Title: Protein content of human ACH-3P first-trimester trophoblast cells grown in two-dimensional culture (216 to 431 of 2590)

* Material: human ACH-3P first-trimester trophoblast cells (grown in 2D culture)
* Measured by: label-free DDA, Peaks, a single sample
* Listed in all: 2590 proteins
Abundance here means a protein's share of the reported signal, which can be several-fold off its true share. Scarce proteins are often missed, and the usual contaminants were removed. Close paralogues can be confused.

* DDT (D-dopachrome decarboxylase)  0.095%
* RPS16 (Small ribosomal subunit protein uS9)  0.095%
* CLTCL1 (Clathrin heavy chain 2)  0.094%
* UBA1 (Ubiquitin-like modifier-activating enzyme 1)  0.094%
* FUS (RNA-binding protein FUS)  0.094%
* CTSC (Dipeptidyl peptidase 1)  0.094%
* PTBP1 (Polypyrimidine tract-binding protein 1)  0.094%
* ALDH7A1 (aldehyde dehydrogenase (NAD(+)))  0.094%
* NONO (Non-POU domain-containing octamer-binding protein)  0.093%
* RPL7A (Large ribosomal subunit protein eL8)  0.092%
* SNX2 (Sorting nexin-2)  0.092%
* CAND1 (Cullin-associated NEDD8-dissociated protein 1)  0.091%
* TPT1 (Tumor protein, translationally-controlled 1)  0.091%
* GARS1 (Glycine--tRNA ligase)  0.09%
* PGD (6-phosphogluconate dehydrogenase, decarboxylating)  0.09%
* RPS8 (40S ribosomal protein S8)  0.089%
* IPO5 (Importin-5)  0.089%
* SF3B2 (Splicing factor 3B subunit 2)  0.088%
* RPN2 (Dolichyl-diphosphooligosaccharide--protein glycosyltransferase subunit 2)  0.088%
* GLS (Glutaminase kidney isoform, mitochondrial)  0.088%
* DDX1 (ATP-dependent RNA helicase)  0.088%
* RPL21 (Large ribosomal subunit protein eL21)  0.087%
* LBR (Delta(14)-sterol reductase LBR)  0.087%
* RPSA2 (Small ribosomal subunit protein uS2B)  0.086%
* RPS3A (Small ribosomal subunit protein eS1)  0.085%
* EZR (Ezrin)  0.085%
* ILF2 (Interleukin enhancer-binding factor 2)  0.085%
* SHMT2 (Serine hydroxymethyltransferase, mitochondrial)  0.084%
* HMGA1 (High mobility group protein HMG-I/HMG-Y)  0.084%
* DARS1 (Aspartate--tRNA ligase, cytoplasmic)  0.083%
* VCL (Vinculin)  0.083%
* DDTL (D-dopachrome decarboxylase-like protein)  0.082%
* ARID3A (AT-rich interactive domain-containing protein 3A)  0.08%
* TUFM (Elongation factor Tu, mitochondrial)  0.079%
* RPS14 (Small ribosomal subunit protein uS11)  0.079%
* TXNRD1 (thioredoxin-disulfide reductase)  0.079%
* RPS17 (Small ribosomal subunit protein eS17)  0.078%
* UGP2 (UTP--glucose-1-phosphate uridylyltransferase)  0.078%
* GFPT1 (Glutamine--fructose-6-phosphate aminotransferase [isomerizing] 1)  0.077%
* CYB5R1 (NADH-cytochrome b5 reductase 1)  0.077%
* STAT1 (Signal transducer and activator of transcription)  0.077%
* SYNCRIP (Synaptotagmin binding cytoplasmic RNA interacting protein)  0.076%
* NAP1L1 (Nucleosome assembly protein 1 like 1)  0.076%
* CSTB (Cystatin-B)  0.075%
* HNRNPH3 (Heterogeneous nuclear ribonucleoprotein H3)  0.075%
* HNRNPA0 (Heterogeneous nuclear ribonucleoprotein A0)  0.075%
* CYC1 (Cytochrome c1, heme protein, mitochondrial)  0.074%
* RTN4 (Reticulon-4)  0.074%
* EIF4G1 (Eukaryotic translation initiation factor 4 gamma 1)  0.073%
* CALD1 (Caldesmon)  0.072%
* PRDX5 (Peroxiredoxin-5, mitochondrial)  0.071%
* PSMD13 (26S proteasome non-ATPase regulatory subunit 13)  0.071%
* RPL13 (Large ribosomal subunit protein eL13)  0.071%
* OTUB1 (Ubiquitin thioesterase OTUB1)  0.07%
* PSMD11 (26S proteasome non-ATPase regulatory subunit 11)  0.07%
* IPO7 (Importin-7)  0.07%
* NUDC (Nuclear migration protein nudC)  0.069%
* RTRAF (RNA transcription, translation and transport factor protein)  0.069%
* ANXA6 (Annexin)  0.069%
* SARS1 (Serine--tRNA ligase, cytoplasmic)  0.069%
* RBBP7 (Histone-binding protein RBBP7)  0.068%
* HSPA4 (Heat shock 70 kDa protein 4)  0.068%
* GCN1 (Stalled ribosome sensor GCN1)  0.068%
* GART (Trifunctional purine biosynthetic protein adenosine-3)  0.068%
* IDH2 (Isocitrate dehydrogenase [NADP], mitochondrial)  0.068%
* TALDO1 (Transaldolase)  0.068%
* RAD23B (UV excision repair protein RAD23 homolog B)  0.067%
* LARS1 (leucine--tRNA ligase)  0.067%
* HNRNPF (Heterogeneous nuclear ribonucleoprotein F)  0.067%
* TPM1 (Tropomyosin alpha-1 chain)  0.066%
* PRPF8 (Pre-mRNA-processing-splicing factor 8)  0.066%
* CLIC3 (Chloride intracellular channel protein 3)  0.066%
* GLUD1 (Glutamate dehydrogenase 1, mitochondrial)  0.066%
* RTCB (RNA-splicing ligase RtcB homolog)  0.065%
* SUB1 (Activated RNA polymerase II transcriptional coactivator p15)  0.065%
* KTN1 (Kinectin)  0.065%
* KARS1 (Lysine--tRNA ligase)  0.065%
* EIF3A (Eukaryotic translation initiation factor 3 subunit A)  0.065%
* CHORDC1 (Cysteine and histidine-rich domain-containing protein 1)  0.064%
* CAPZA1 (F-actin-capping protein subunit alpha-1)  0.064%
* PSMB2 (Proteasome subunit beta type-2)  0.064%
* DDX21 (RNA helicase)  0.063%
* EIF2S1 (Eukaryotic translation initiation factor 2 subunit 1)  0.063%
* RPL9 (Large ribosomal subunit protein uL6)  0.063%
* GDI2 (Rab GDP dissociation inhibitor beta)  0.063%
* YWHAE (14-3-3 protein epsilon)  0.063%
* CFL1 (Cofilin 1)  0.062%
* BASP1 (Brain acid soluble protein 1)  0.062%
* DNMT3L (DNA (cytosine-5)-methyltransferase 3-like)  0.062%
* ACO2 (Aconitate hydratase, mitochondrial)  0.062%
* MTHFD1 (C-1-tetrahydrofolate synthase, cytoplasmic)  0.062%
* CLIC4 (Chloride intracellular channel protein 4)  0.061%
* LRPAP1 (Alpha-2-macroglobulin receptor-associated protein)  0.061%
* WDR1 (WD repeat domain 1)  0.061%
* MYOF (Myoferlin)  0.06%
* DIAPH1 (Protein diaphanous homolog 1)  0.06%
* TARS1 (Threonine--tRNA ligase 1, cytoplasmic)  0.059%
* INF2 (Inverted formin-2)  0.059%
* NOP56 (Nucleolar protein 56)  0.058%
* ASNS (Asparagine synthetase [glutamine-hydrolyzing])  0.058%
* GOT2 (Aspartate aminotransferase, mitochondrial)  0.058%
* CPNE1 (Copine 1)  0.058%
* SNRNP70 (U1 small nuclear ribonucleoprotein 70 kDa)  0.058%
* PSIP1 (PC4 and SFRS1-interacting protein)  0.057%
* EIF3M (Eukaryotic translation initiation factor 3 subunit M)  0.057%
* APEX1 (DNA repair nuclease/redox regulator APEX1)  0.057%
* RPLP0 (Large ribosomal subunit protein uL10)  0.057%
* ITGB4 (Integrin beta-4)  0.057%
* PSMC4 (26S proteasome regulatory subunit 6B)  0.057%
* MCM7 (DNA replication licensing factor MCM7)  0.057%
* LRRC59 (Leucine-rich repeat-containing protein 59)  0.057%
* CAP1 (Adenylyl cyclase-associated protein 1)  0.057%
* PCK2 (Phosphoenolpyruvate carboxykinase [GTP], mitochondrial)  0.057%
* PSMD7 (26S proteasome non-ATPase regulatory subunit 7)  0.057%
* PDCD6 (Programmed cell death protein 6)  0.056%
* ACTR2 (Actin-related protein 2)  0.056%
* PSMC6 (Proteasome 26S subunit, ATPase 6)  0.055%
* RPL23A (Ribosomal protein L23a)  0.055%
* RPS12 (Small ribosomal subunit protein eS12)  0.055%
* LMAN2 (Vesicular integral-membrane protein VIP36)  0.055%
* EIF3E (Eukaryotic translation initiation factor 3 subunit E)  0.055%
* GLRX3 (Glutaredoxin-3)  0.054%
* TCERG1 (Transcription elongation regulator 1)  0.054%
* EIF3C (Eukaryotic translation initiation factor 3 subunit C)  0.053%
* RBM8A (RNA-binding protein 8A)  0.053%
* RPS24 (Small ribosomal subunit protein eS24)  0.053%
* TPR (Nucleoprotein TPR)  0.053%
* EIF5B (Eukaryotic translation initiation factor 5B)  0.053%
* ANXA3 (Annexin A3)  0.053%
* TMPO (Lamina-associated polypeptide 2, isoforms beta/gamma)  0.053%
* SSRP1 (FACT complex subunit SSRP1)  0.052%
* AKAP12 (A-kinase anchor protein 12)  0.052%
* EIF3CL (Eukaryotic translation initiation factor 3 subunit C-like protein)  0.052%
* TOP2A (DNA topoisomerase 2-alpha)  0.052%
* SLC7A5 (Large neutral amino acids transporter small subunit 1)  0.052%
* FDPS (Farnesyl pyrophosphate synthase)  0.052%
* NSUN2 (RNA cytosine C(5)-methyltransferase NSUN2)  0.052%
* RACK1 (Small ribosomal subunit protein RACK1)  0.052%
* SRSF1 (Serine/arginine-rich splicing factor 1)  0.052%
* SLC25A3 (Solute carrier family 25 member 3)  0.052%
* BLVRB (Flavin reductase (NADPH))  0.052%
* EFTUD2 (116 kDa U5 small nuclear ribonucleoprotein component)  0.052%
* KPNA2 (Importin subunit alpha)  0.052%
* RPL10 (Ribosomal protein L10)  0.051%
* FUBP3 (Far upstream element-binding protein 3)  0.051%
* PHB1 (Prohibitin 1)  0.051%
* SLC16A1 (Monocarboxylate transporter 1)  0.051%
* K7ESF4 (Glucose-6-phosphate isomerase)  0.051%
* BSG (Basigin)  0.05%
* THRAP3 (Thyroid hormone receptor associated protein 3)  0.05%
* RCC2 (Protein RCC2)  0.05%
* RBBP4 (Histone-binding protein RBBP4)  0.05%
* E9PP27 (EF-hand domain-containing protein)  0.05%
* HINT1 (Adenosine 5'-monophosphoramidase HINT1)  0.05%
* PSMA5 (Proteasome subunit alpha type-5)  0.05%
* CTPS1 (CTP synthase)  0.05%
* HNRNPM (Heterogeneous nuclear ribonucleoprotein M)  0.05%
* YWHAB (14-3-3 protein beta/alpha)  0.05%
* EIF3F (Eukaryotic translation initiation factor 3 subunit F)  0.049%
* NARS1 (Asparagine--tRNA ligase, cytoplasmic)  0.049%
* PHPT1 (14 kDa phosphohistidine phosphatase)  0.049%
* PA2G4 (Proliferation-associated protein 2G4)  0.049%
* SFXN1 (Sideroflexin-1)  0.049%
* PSMC2 (26S proteasome regulatory subunit 7)  0.049%
* LIMA1 (LIM domain and actin-binding protein 1)  0.048%
* GOT1 (Aspartate aminotransferase, cytoplasmic)  0.048%
* MYBBP1A (Myb-binding protein 1A)  0.048%
* TFRC (Transferrin receptor protein 1)  0.048%
* RPL24 (Ribosomal protein L24)  0.048%
* VAPA (Vesicle-associated membrane protein-associated protein A)  0.048%
* IGF2BP1 (Insulin-like growth factor 2 mRNA-binding protein 1)  0.048%
* ACIN1 (Apoptotic chromatin condensation inducer in the nucleus)  0.048%
* GMPS (GMP synthase [glutamine-hydrolyzing])  0.047%
* PFAS (Phosphoribosylformylglycinamidine synthase)  0.047%
* ATP1A3 (Sodium/potassium-transporting ATPase subunit alpha-3)  0.047%
* TJP2 (Tight junction protein 2)  0.047%
* MARS1 (Methionine--tRNA ligase, cytoplasmic)  0.047%
* ATP6V1A (V-type proton ATPase catalytic subunit A)  0.046%
* MOGS (Mannosyl-oligosaccharide glucosidase)  0.046%
* Q56UQ5 (TPT1-like protein)  0.046%
* FARSB (Phenylalanine--tRNA ligase beta subunit)  0.045%
* PABPC4 (Polyadenylate-binding protein 4)  0.045%
* RPL38 (Large ribosomal subunit protein eL38)  0.045%
* SEPTIN7 (Septin)  0.045%
* PSMC5 (26S proteasome regulatory subunit 8)  0.045%
* PRSS8 (Prostasin)  0.044%
* ENAH (Protein enabled homolog)  0.044%
* IMPDH2 (Inosine-5'-monophosphate dehydrogenase)  0.044%
* PSMC1 (26S proteasome regulatory subunit 4)  0.044%
* ARHGDIA (Rho GDP dissociation inhibitor alpha)  0.044%
* KIAA1217 (KIAA1217)  0.044%
* RBM3 (RNA-binding protein 3)  0.044%
* RPS28 (Small ribosomal subunit protein eS28)  0.044%
* PRKCSH (Glucosidase 2 subunit beta)  0.043%
* PSME1 (Proteasome activator complex subunit 1)  0.043%
* NPEPPSL1 (Puromycin-sensitive aminopeptidase-like protein)  0.043%
* DHX15 (ATP-dependent RNA helicase DHX15)  0.043%
* CAD (Multifunctional protein CAD)  0.043%
* SNRPA1 (U2 small nuclear ribonucleoprotein A')  0.043%
* SRI (Sorcin)  0.043%
* LUC7L2 (Putative RNA-binding protein Luc7-like 2)  0.043%
* STMN1 (Stathmin)  0.043%
* SLC2A1 (Solute carrier family 2, facilitated glucose transporter member 1)  0.043%
* PSMB1 (Proteasome subunit beta type-1)  0.043%
* RARS1 (Arginine--tRNA ligase, cytoplasmic)  0.042%
* MGST3 (Glutathione S-transferase 3, mitochondrial)  0.042%
* ITGB1 (Integrin beta-1)  0.042%
* FH (Fumarate hydratase, mitochondrial)  0.042%
* CS (Citrate synthase)  0.042%
* HSPH1 (Heat shock protein 105 kDa)  0.042%
* CNN3 (Calponin-3)  0.042%
* PCBP1 (Poly(rC)-binding protein 1)  0.042%
* NAMPT (Nicotinamide phosphoribosyltransferase)  0.041%
* PHB (Prohibitin)  0.041%
* SRRM2 (Serine/arginine repetitive matrix protein 2)  0.041%
* VARS1 (Valine--tRNA ligase)  0.041%